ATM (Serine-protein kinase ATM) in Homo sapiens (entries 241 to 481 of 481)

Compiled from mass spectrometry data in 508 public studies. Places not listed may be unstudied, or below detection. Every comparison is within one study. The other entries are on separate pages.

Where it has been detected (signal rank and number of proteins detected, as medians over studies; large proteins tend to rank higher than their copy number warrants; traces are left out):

- HCT116 cells; #3700 of 8100 (4 studies, 2100 to 4200)
- HFF-1 cells; #3500 of 7200 (2 studies, 3500 to 3600)
- pericytes; #3400 of 6500 (1 study)
- dermal lymphatic endothelial cells; #2800 of 4600 (1 study)
- giant cell tumor of bone cells; #3500 of 7000 (1 study)
- SW480 cells; #3600 of 7400 (4 studies, 3500 to 3900)
- iPSC-derived cardiomyocytes; #3400 of 6500 (3 studies, 2100 to 3400)
- kidney tubulointerstitium; #3500 of 6800 (1 study)
- BT-20 cells; #3800 of 8100 (1 study)
- A549 cells (Homo sapiens with Human adenovirus C serotype 5); #3200 of 5600 (1 study)
- RKO cells; #3600 of 7300 (3 studies, 3000 to 3900)
- NT2-D1 cells; #3000 of 5000 (1 study)
- germinal vesicle oocytes; #3300 of 6000 (1 study)
- PLB-985 cells; #3300 of 5900 (1 study)
- SK-MEL-2 cells; #3500 of 6600 (1 study)
- PC-3 cells; #3700 of 7500 (5 studies, 1800 to 4600)
- ML-2 cells; #3300 of 5800 (1 study)
- NCI-H1975 cells; #3800 of 7900 (1 study)
- THP-1 cells; #3400 of 6100 (7 studies, 1700 to 4200)
- lung microvascular endothelial cells; #3000 of 4600 (1 study)
- MCF7 cells; #3700 of 7300 (8 studies, middle half 2400 to 4500)
- H9 embryonic stem cells; #3000 of 4600 (1 study)
- K562 cells; #3700 of 7000 (10 studies, middle half 2800 to 4600)
- MIA PaCa-2 cells; #3600 of 6800 (5 studies, 1900 to 4800)
- monocyte-derived macrophages; #3400 of 5900 (3 studies, 2900 to 3900)
- ovarian clear cell carcinoma cells; #3400 of 6100 (1 study)
- testis; #3300 of 5700 (1 study)
- NB4 cells; #3400 of 6000 (1 study)
- lung tumor; #3400 of 5800 (2 studies, 2700 to 4000)
- glioblastoma cells; #3800 of 7200 (3 studies, 1400 to 5300)
- KG-1 cells; #3500 of 6000 (1 study)
- H460 cells; #3600 of 6500 (1 study)
- 2-cell embryo; #3500 of 6100 (1 study)
- SET-2 cells; #3500 of 5900 (1 study)
- lymphoma cell lines; #4300 of 9100 (1 study)
- LPS141 cells; #4100 of 8200 (1 study)
- exocrine pancreas; #3700 of 6700 (1 study)
- Huh7 cells; #4200 of 8700 (4 studies, 2500 to 5200)
- hepatic stellate cells; #3700 of 6400 (1 study)
- pancreatic stroma; #3300 of 5300 (1 study)
- vertebra bone marrow; #3400 of 5400 (1 study)
- Huh7 cells (Homo sapiens with SARS coronavirus); #3700 of 6500 (1 study)
- Ewing sarcoma cells; #3900 of 7300 (1 study)
- HUVEC-CS cells; #3500 of 5900 (1 study)
- astrocytes; #3400 of 5600 (1 study)
- SW620 cells; #3800 of 6800 (3 studies, 2800 to 3800)
- ovarian tumor; #3900 of 7300 (3 studies, 3800 to 4400)
- articular chondrocytes; #3900 of 7200 (1 study)
- astrocytes (Homo sapiens with Human immunodeficiency virus 1 with Severe acute respiratory syndrome coronavirus 2); #3500 of 5600 (1 study)
- pericytes (Homo sapiens with Severe acute respiratory syndrome coronavirus 2); #3800 of 6500 (1 study)
- astrocytes (Homo sapiens with Severe acute respiratory syndrome coronavirus 2); #3500 of 5600 (1 study)
- pericytes (Homo sapiens with Human immunodeficiency virus 1 with Severe acute respiratory syndrome coronavirus 2); #3800 of 6500 (1 study)
- Huh1 cells; #3600 of 5900 (2 studies, 1800 to 5400)
- tumor pericytes; #3500 of 5600 (1 study)
- SD-1 cells; #3500 of 5700 (1 study)
- PNT1A cells; #3400 of 5300 (1 study)
- SW1463 cells; #4400 of 8600 (1 study)
- GSC456 glioblastoma stem cells; #3900 of 7000 (1 study)
- U251 cells; #3800 of 6500 (2 studies, 3500 to 4200)
- mobilized peripheral blood CD34+ cells; #4300 of 8300 (1 study)
- A549 cells (Homo sapiens with Simian adenovirus Y25 with Severe acute respiratory syndrome coronavirus 2); #3800 of 6400 (1 study)
- HFFF-TERT fibroblasts (Homo sapiens with Human betaherpesvirus 5); #4000 of 7000 (2 studies, 2900 to 5000)
- HEK293 Flp-In cells; #4400 of 8400 (1 study)
- OCI-AML5 cells; #3700 of 5900 (1 study)
- iPSC-derived astrocytes; #4000 of 6900 (3 studies, 3500 to 4100)
- thoracic aorta; #4000 of 6800 (1 study)
- HaCaT cells; #4600 of 9000 (2 studies, 4400 to 4900)
- head and neck squamous cell carcinoma tumor; #4700 of 9200 (1 study)
- N/TERT-1 keratinocytes; #4100 of 6900 (1 study)
- A549 cells; #4200 of 7400 (13 studies, middle half 4100 to 4800)
- MEG-01 cells; #4200 of 7400 (1 study)
- PANC-1 cells; #4400 of 7800 (3 studies, 2800 to 4900)
- osteosarcoma cells; #4200 of 7100 (1 study)
- granulosa cells; #3800 of 5700 (1 study)
- SEM cells; #4500 of 8100 (1 study)
- dermal fibroblasts; #4200 of 7100 (2 studies, 3600 to 4900)
- SK-MEL-147 cells; #4500 of 8000 (1 study)
- pancreas; #4000 of 6200 (3 studies, 3000 to 4000)
- CD8+ CAR-T cells; #4100 of 6400 (1 study)
- trophectoderm-like cells; #4700 of 8600 (1 study)
- kidney cortex; #4000 of 6200 (1 study)
- HEK293T cells; #4400 of 7300 (13 studies, middle half 2900 to 4800)
- DLD-1 cells; #4900 of 8900 (3 studies, 3900 to 5600)
- leukemic stem/progenitor cells; #4600 of 7800 (1 study)
- T-ALL cells; #4500 of 7500 (1 study)
- LNCaP cells; #4500 of 7600 (2 studies, 4200 to 4800)
- colorectal tumor; #5200 of 10000 (1 study)
- SNU-423 cells; #4200 of 6600 (1 study)
- Caco-2 cells (Homo sapiens with Severe acute respiratory syndrome coronavirus 2); #4500 of 7400 (1 study)
- hESC-derived organoids; #4400 of 7200 (1 study)
- MCF10A cells; #4500 of 7300 (4 studies, 1500 to 5400)
- prostate cancer organoids; #4400 of 7100 (1 study)
- H441 cells; #4600 of 7700 (2 studies, 4600 to 4700)
- Calu-3 cells; #4600 of 7400 (2 studies, 4500 to 4600)
- osteoblasts; #4500 of 7100 (1 study)
- exocrine pancreas parenchyma; #4100 of 5900 (1 study)
- Calu-3 cells (Homo sapiens with Severe acute respiratory syndrome coronavirus 2); #4700 of 7400 (3 studies, 3300 to 4700)
- HAP1 cells; #4600 of 7400 (6 studies, 3100 to 5700)
- enteroids; #4300 of 6300 (1 study)
- pancreatic neuroendocrine neoplasm; #4600 of 7000 (1 study)
- iPSC-derived endothelial cells; #4500 of 6700 (1 study)
- pancreatic cancer cells; #4600 of 7000 (2 studies, 4200 to 5100)
- A431 cells; #4900 of 7900 (1 study)
- HFFF2 cells (Homo sapiens with Human betaherpesvirus 5); #4600 of 6800 (1 study)
- TEX cells; #4700 of 6800 (1 study)
- 293T cells (Homo sapiens with Severe acute respiratory syndrome coronavirus 2); #5000 of 7600 (1 study)
- BLM cells; #5100 of 7700 (1 study)
- 293T cells; #5000 of 7600 (1 study)
- Huh7 cells (Homo sapiens with Severe acute respiratory syndrome coronavirus 2); #5000 of 7600 (1 study)
- liver metastasis; #4900 of 7000 (1 study)
- MD55A3 cells; #5100 of 7700 (1 study)

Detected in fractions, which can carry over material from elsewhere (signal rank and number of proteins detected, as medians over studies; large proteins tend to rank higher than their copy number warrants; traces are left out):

- metastatic melanoma tissue, extracellular vesicles; #25 of 6000 (1 study)
- SHEP21N cells, membranes; #270 of 3200 (1 study)
- plasma cells, cell surface; #440 of 3500 (1 study)
- KOPN-8 cells, cell surface; #400 of 2100 (1 study)
- SEM cells, cell surface; #440 of 2400 (1 study)
- BV-173 cells, cell surface; #480 of 2500 (1 study)
- BEL-1 cells, cell surface; #470 of 2300 (1 study)
- TOM-1 cells, cell surface; #530 of 2300 (1 study)
- Huh7 cells, nucleus; #800 of 4200 (1 study)
- EBV B lymphoblastoid cells, cell surface; #640 of 2700 (1 study)
- RPMI 8226 cells, cell surface; #740 of 3400 (1 study)
- T47D cells, mitochondria; #610 of 2100 (1 study)
- fibroblasts, nucleus; #1300 of 6600 (1 study)
- fibroblasts, nucleus (Homo sapiens with Murine respirovirus); #1300 of 6600 (1 study)

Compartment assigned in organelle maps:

- nucleus; NCI-H1568 cells, NCI-H1975 cells, NCI-H2009 cells, Flp-In 293 cells, HEK293 cells
- chromatin; U2OS cells, THP-1 cells

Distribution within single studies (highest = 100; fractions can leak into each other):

- thyroid cancer cells 100, skin cancer cell lines 83, pleura cancer cell lines 68, soft tissue cancer cell lines 68, down to autonomic ganglia cancer cell lines 27
- T47D cells 100, MDA-MB-157 cells 65, HCC38 cells 59, CAL-51 cells 58, down to SUM149PT cells 36
- Kupffer cells 100, liver sinusoidal endothelial cells 12, hepatic stellate cells 10, hepatocytes 4
- embryoid bodies 100, induced pluripotent stem cells 68, foreskin fibroblasts 56
- embryoid bodies 100, embryonic stem cells 71, foreskin fibroblasts 56
- SEM cells cell surface 100, KOPN-8 cells cell surface 95, TOM-1 cells cell surface 92, BV-173 cells cell surface 75, down to RS4;11 cells cell surface 33
- MOLM-13 cells 100, ME-1 cells 79, MV4-11 cells 77, OCI-AML3 cells 72, down to UT-7 cells 16
- MHH-CALL-4 cells 100, MHH-CALL-2 cells 82, MN-60 cells 81, Kasumi-10 cells 70, down to Jurkat cells 15
- SU.86.86 cells 100, COR-L24 cells 97, KYSE-270 cells 81, TT cells 47
- U2OS cells 100, RPE1 cells 92, HEK293T cells 89, HCT116 cells 35
- SK-MEL-2 cells 100, NCI-H2030 cells 82, NCI-H1975 cells 69, LPS141 cells 61, down to MCF7 cells 18
- HepG2 cells 100, HEK293 cells 83, GAMG cells 67, RKO cells 66, down to MCF7 cells 13
- T47D cells mitochondria 100, MCF-12F cells mitochondria 52, MDA-MB-231 cells mitochondria 5
- fractions of MDA-MB-231 cells: small extracellular vesicles 100, large extracellular vesicles 44, blebbisomes 27, motile vesicles 21

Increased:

- embryoid bodies vs iPSCs [embryoid bodies differentiated from human hi12 iPSCs vs human hi12 induced pluripotent stem cells]: 1.4-fold (n=3)
- embryoid body differentiation vs undifferentiated stem cells [embryoid bodies differentiated from human H9 embryonic stem cells vs human H9 embryonic stem cells]: 1.4-fold (n=3)
- venetoclax-azacitidine resistant subline vs parental [human HL-60 acute myeloid leukemia cells]: 1.5-fold (n=4)
- day 1 vs day 0 of neuronal differentiation [H9 human embryonic stem cells differentiating into induced neurons by NGN2 induction]: 1.6-fold (n=2)
- day 2 vs day 0 of neuronal differentiation [H9 human embryonic stem cells differentiating into induced neurons by NGN2 induction]: 2.4-fold (n=2)
- day 4 vs day 0 of neuronal differentiation [H9 human embryonic stem cells differentiating into induced neurons by NGN2 induction]: 3-fold (n=2)
- day 6 vs day 0 of neuronal differentiation [H9 human embryonic stem cells differentiating into induced neurons by NGN2 induction]: 2.7-fold (n=2); this study has 3 more such comparisons
- day 7 of neuronal induction vs undifferentiated iPSCs [human iPSC-derived cells carrying doxycycline-inducible NGN2, cultured feeder-free]: 1.6-fold (n=3)
- day 14 of neuronal induction vs undifferentiated iPSCs [human iPSC-derived cells carrying doxycycline-inducible NGN2, cultured feeder-free]: 1.8-fold (n=3)
- day 3 of neuronal differentiation vs undifferentiated iPSCs [human KOLF2.1J iPSCs differentiated into neurons in culture]: 3.3-fold (n=5)
- day 7 of neuronal differentiation vs undifferentiated iPSCs [human KOLF2.1J iPSCs differentiated into neurons in culture]: 1.7-fold (n=5)
- day 1 vs day 0 of doxycycline-induced NGN3 differentiation [human NGN3-inducible iPSC-derived neurons (NGN3m line) differentiated in culture]: 3.7-fold (n=3)
- day 3 vs day 0 of doxycycline-induced NGN3 differentiation [human NGN3-inducible iPSC-derived neurons (NGN3m line) differentiated in culture]: 6.6-fold (n=3)
- day 5 vs day 0 of doxycycline-induced NGN3 differentiation [human NGN3-inducible iPSC-derived neurons (NGN3m line) differentiated in culture]: 4.2-fold (n=3)
- hepatocellular carcinoma tumor vs adjacent non-tumor tissue [liver tissue from patients with hepatocellular carcinoma]: 1.8-fold (n=124)
- long-term estrogen-deprived (LTED) cells in their own estrogen-free medium vs parental cells in normal medium [human MCF7 breast cancer cells]: 1.5-fold (n=3)
- long-term estrogen deprivation vs parental regular medium [human MCF7 breast cancer cells]: 2-fold (n=3)
- palbociclib (7 days) vs DMSO, in serum-containing medium [human MDA-MB-231 breast cancer cells]: 1.4-fold (n=2)
- radioresistant vs parental (radiosensitive) [human MDA-MB-231 triple-negative breast cancer cells]: 1.8-fold (n=3)
- ONECUT2 induction with doxycycline vs uninduced [human NCI-H510 small cell lung cancer cells with doxycycline-inducible ONECUT2]: 1.7-fold (n=4)
- 5 uM brequinar (7 days) vs DMSO [human PaTu-8902 pancreatic cancer cells]: 1.3-fold (n=3)
- PC3 prostate cancer cells vs benign RWPE-1 cells, both in MEM [human PC3 prostate cancer cells vs human RWPE-1 benign prostate epithelial cells]: 1.7-fold (n=3)
- KSR1 knockout vs parental [human SK-MEL-239 BRAF V600E melanoma cells]: 1.8-fold (n=3)
- SW620 vs SW480 cells [human SW620 colorectal adenocarcinoma cells vs human SW480 colorectal adenocarcinoma cells]: 1.6-fold (n=3)
- MVA infection (12 h) vs mock-infected (12 h) [PMA-differentiated human THP-1 macrophages]: 1.3-fold (n=2)
- H2O2 (5 min) vs untreated [chromatin fraction of human U2OS cells]: 2.2-fold (n=4)

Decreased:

- BRAF inhibitor-resistant vs sensitive A375 cells [human A375 melanoma cells]: 3.1-fold (n=3)
- riboflavin-deficient vs 1 µM riboflavin medium, 144 h [human A375 melanoma cells]: 1.6-fold (n=5)
- EBV infection (2 days) vs uninfected [primary B cells isolated from human peripheral blood and cultured]: 1.8-fold (n=3)
- EBV infection (4 days) vs uninfected [primary B cells isolated from human peripheral blood and cultured]: 3-fold (n=3)
- EBV infection (7 days) vs uninfected [primary B cells isolated from human peripheral blood and cultured]: 2.8-fold (n=3)
- EBV infection (14 days) vs uninfected [primary B cells isolated from human peripheral blood and cultured]: 2.8-fold (n=3)
- EBV infection (28 days) vs uninfected [primary B cells isolated from human peripheral blood and cultured]: 3-fold (n=3)
- triple-negative breast tumor vs matched adjacent non-tumor tissue [surgically resected breast tissue from patients with triple-negative breast cancer]: 1.6-fold (n=9)
- SARS-CoV-2 infection vs mock, both vehicle-treated [primary normal human bronchial epithelial cells (NHBE) grown in culture]: quantified only in mock vehicle (n=6)
- alpha variant SARS-CoV-2 (7 days) vs not infected [human Calu-3 lung adenocarcinoma cells]: 1.4-fold (n=3)
- 48 h after BCR stimulation vs before stimulation [primary chronic lymphocytic leukemia B cells from peripheral blood of patients, cultured ex vivo]: 19-fold (n=6)
- 96 h after BCR stimulation vs before stimulation [primary chronic lymphocytic leukemia B cells from peripheral blood of patients, cultured ex vivo]: 16-fold (n=6)
- differentiated cells vs stem cells [differentiated epithelial cells of human colon organoids grown in vitro vs stem cells of human colon organoids grown in vitro]: 1.9-fold (n=3)
- cortical organoids (IDMA medium) vs undifferentiated iPSCs [10-week cortical organoids differentiated from human induced pluripotent stem cells vs human induced pluripotent stem cells (UCLiOO017-A-1 line)]: 34-fold (n=3)
- covalent PIN1 inhibitor CL41 vs DMSO [cultured human cells]: 1.5-fold (n=2)
- chronic heat stress 39 °C for 4 days vs 37 °C, wild type [human HEK293T cells]: 3-fold (n=3)
- chronic heat stress 39 °C for 4 days vs 37 °C, Hsp90α knockout [human HEK293T cells]: 2.6-fold (n=3)
- chronic heat stress 39 °C for 4 days vs 37 °C, Hsp90β knockout [human HEK293T cells]: 1.9-fold (n=3)
- HCMV infection (48 h) vs mock, in ZAP knockout cells [human HFF-1 foreskin fibroblasts]: 1.6-fold (n=4)
- HCMV infection (72 h) vs mock, in ZAP knockout cells [human HFF-1 foreskin fibroblasts]: 1.5-fold (n=4)
- narciclasine (24 h) vs DMSO [human HMC3 microglial cells]: 2.3-fold (n=3)
- Torin2 (24 h) vs DMSO [human HMC3 microglial cells]: 1.8-fold (n=3)
- DMAG-17 (3 days) vs untreated [proliferative early-passage human IMR90 lung fibroblasts]: 2.9-fold (n=3)
- day 17 of differentiation vs day 0 [human induced pluripotent stem cells differentiated into keratinocytes in culture]: 1.5-fold (n=5)
- day 14 of neuronal differentiation vs undifferentiated iPSCs [human KOLF2.1J iPSCs differentiated into neurons in culture]: 1.5-fold (n=5)
- day 28 of neuronal differentiation vs undifferentiated iPSCs [human KOLF2.1J iPSCs differentiated into neurons in culture]: 2.3-fold (n=5)
- day 5 vs day 3 of doxycycline-induced NGN3 differentiation [human NGN3-inducible iPSC-derived neurons (NGN3m line) differentiated in culture]: 1.6-fold (n=3)
- day 4 of differentiation vs day 0 iPSCs [human Ff-I01 iPSCs differentiated into hepatocyte-like cells in 2D culture]: 1.9-fold (n=2)
- day 7 of differentiation vs day 0 iPSCs [human Ff-I01 iPSCs differentiated into hepatocyte-like cells in 2D culture]: 3.3-fold (n=3)
- day 9 of differentiation vs day 0 iPSCs [human Ff-I01 iPSCs differentiated into hepatocyte-like cells in 2D culture]: 2.8-fold (n=3)
- day 11 of differentiation vs day 0 iPSCs [human Ff-I01 iPSCs differentiated into hepatocyte-like cells in 2D culture]: 2-fold (n=3); this study has 3 more such comparisons
- chronic BRAF-inhibitor resistant vs parental, both DMSO-treated [human K029A melanoma cells]: 2.9-fold (n=3)
- LNCaP prostate cancer cells vs benign RWPE-1 cells, both in MEM [human LNCaP prostate cancer cells vs human RWPE-1 benign prostate epithelial cells]: 1.7-fold (n=3)
- classical Hodgkin lymphoma cells vs germinal centre B cells [laser-microdissected cells from FFPE lymph node tissue of a patient with composite lymphoma]: 2.5-fold (n=4, technical repeats)
- classical Hodgkin lymphoma cells vs small lymphocytic lymphoma cells [laser-microdissected cells from FFPE lymph node tissue of a patient with composite lymphoma]: 3.3-fold (n=4, technical repeats)
- M1 macrophages vs monocytes [monocyte-derived myeloid cells from healthy human blood donors vs monocytes from healthy human blood donors]: 1.7-fold (n=3)
- M2 macrophages vs monocytes [monocyte-derived myeloid cells from healthy human blood donors vs monocytes from healthy human blood donors]: 1.9-fold (n=3)
- PLXNB2 siRNA knockdown vs control siRNA, both as clusters [human MDA-MB-231 breast cancer cells]: 1.5-fold (n=3)
- DNMT3L knockout vs wild type [chromatin-enriched fraction of human H9 naive pluripotent stem cells]: 1.6-fold (n=3)
- EZH2 inhibitor vs DMSO [human OCI-Ly18 diffuse large B cell lymphoma cells]: 1.5-fold (n=4)
- day 59 duct-like organoids vs day 13 pancreatic progenitors [pancreatic cells differentiated in vitro from human embryonic stem cell line HUES8]: 1.5-fold (n=3)
- long-term zinc treatment vs untreated [human PC-3 prostate cancer cells]: 1.8-fold (n=3)
- JNJ-64619178 plus indisulam (96 h) vs DMSO [human PSN1 pancreatic cancer cells]: 2-fold (n=8)
- palbociclib alone (enlarged) vs palbociclib plus Torin1 for 6 days [human RPE1 cells arrested in G1 with palbociclib]: 1.6-fold (n=3)
- 10 µM TBBPA vs DMSO (8 days) [in vitro differentiated human SGBS adipocytes]: 1.8-fold (n=4)
- retinoic acid (7 days) vs vehicle [human SH-SY5Y neuroblastoma cells]: quantified only in vehicle 7 d (n=3)
- differentiation for 10 days vs undifferentiated, wild type [human SH-SY5Y neuroblastoma cells]: 1.8-fold (n=3)
- 500 nM decitabine vs untreated [human SKOV3-IP1 ovarian cancer cells]: quantified only in control (n=3)
- chronic vs acute stimulation at day 6 [in vitro stimulated primary human T cells]: 2.5-fold (n=3)
- EL133 vs DMSO [human U2OS cells]: 1.5-fold (n=4)
- laminar shear stress vs static [human umbilical vein endothelial cells (HUVEC) cultured under flow or static conditions]: 1.7-fold (n=4)

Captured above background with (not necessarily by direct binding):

- nanoparticle set A enrichment vs no nanoparticles [human cerebrospinal fluid peptides in the flow-through of mixed-mode anion exchange glycopeptide enrichment]: quantified only in Nanoparticle A (n=2)
- RPAP3 BioID vs EGFP BioID, with FBS [streptavidin pull-downs of BioID-labelled proteins from human Flp-In T-REx 293 cells]: quantified only in RPAP3 FBS (n=3)
- wild-type GCase pull-down vs empty vector control [anti-FLAG pull-downs from human Flp-In T-REx HEK293 cells inducibly expressing V5-FLAG-tagged GCase or empty vector]: 4.4-fold (n=2)
- E326K GCase pull-down vs empty vector control [anti-FLAG pull-downs from human Flp-In T-REx HEK293 cells inducibly expressing V5-FLAG-tagged GCase or empty vector]: 4.2-fold (n=2)
- L444P GCase pull-down vs empty vector control [anti-FLAG pull-downs from human Flp-In T-REx HEK293 cells inducibly expressing V5-FLAG-tagged GCase or empty vector]: 4.3-fold (n=2)
- PSMA4-BirA* pull-down vs BirA* alone [streptavidin pull-downs from human HEK293T (Flp-In T-REx 293) cells with tetracycline-induced expression of the biotin ligase BirA*, grown with biotin]: 3-fold (n=4)
- PSMC2-BirA* pull-down vs BirA* alone [streptavidin pull-downs from human HEK293T (Flp-In T-REx 293) cells with tetracycline-induced expression of the biotin ligase BirA*, grown with biotin]: 3.8-fold (n=4)
- mEGFP-SEC22B pull-down vs mEGFP alone pull-down [GFP-Trap pull-downs from lentivirally transduced human HUVECs]: 9-fold (n=3)
- EV RNA-tagged pull-down vs control, 5 h co-incubation [RNA-binding protein pull-downs from human Jurkat T cells co-incubated with EVs from RBE cells]: quantified only in EV RNA 5 h (n=3)
- Flag-UBL3 pull-down vs Flag-UBL3 C113/114A mutant pull-down [anti-FLAG pull-downs from human MDA-MB-231 cells]: quantified only in Flag-UBL3 (n=3)
- surface biotinylation pull-down vs non-biotinylated control [KMT2A-rearranged B-cell precursor acute lymphoblastic leukemia patient-derived xenograft cells isolated from spleens of NSG mice]: 5.1-fold (n=11)
- YFP-PML pull-down vs wild-type control pull-down, both treated with 1 uM arsenic for 2 h [anti-GFP nanobody pull-downs from nuclear extracts of human U2OS cells]: quantified only in YFP-PML arsenic (n=4)

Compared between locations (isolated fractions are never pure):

- FOXJ1-positive vs FOXJ1-negative epithelium [laser-microdissected epithelial cells from human fallopian tube lesions and high-grade serous carcinoma]: 1.8-fold lower (n=25)
- nuclear fraction vs cytoplasmic fraction [Homo sapiens HEK293F cells]: 3.4-fold higher (n=4)
- MoVes vs small EVs [extracellular vesicles from human MDA-MB-231 breast cancer cells]: 4.7-fold lower (n=3)
- regulatory T cells vs conventional CD4+ T cells [Homo sapiens]: 2.1-fold lower (n=3)

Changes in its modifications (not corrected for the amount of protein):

- S1891 phosphorylation (Q13315): 10% serum (10 min) vs untreated [human HepG2 cells]: 5.1-fold lower (n=4)
- S1891 phosphorylation (Q13315): overnight delay vs direct processing, both snap-frozen [mononuclear cells from acute myeloid leukemia patient blood, snap-frozen]: 5.6-fold higher (n=2)
- S1891 phosphorylation (Q13315): ionizing irradiation vs untreated, urea lysis [human U2OS osteosarcoma cells]: 3.9-fold higher (n=3)
- S2996 phosphorylation (Q13315): monkeypox virus infection (24 h) vs mock [human foreskin fibroblast HFF-1 cells]: quantified only in MPXV 24 h (n=5)
- S2996 phosphorylation (Q13315): cisplatin for 24 h vs untreated, V5 control cells [human OVCAR5 ovarian cancer cells]: quantified only in V5 cisplatin 24h (n=4)
- S2996 phosphorylation (Q13315): vvDD-IL2 vaccinia virus infection vs mock [human PANC-1 pancreatic carcinoma cells]: 3.5-fold higher (n=4)
- T1885 phosphorylation (Q13315): LB-100 (4 µM, 12 h) vs untreated [human SW-480 colorectal adenocarcinoma cells]: 1.9-fold higher (n=4)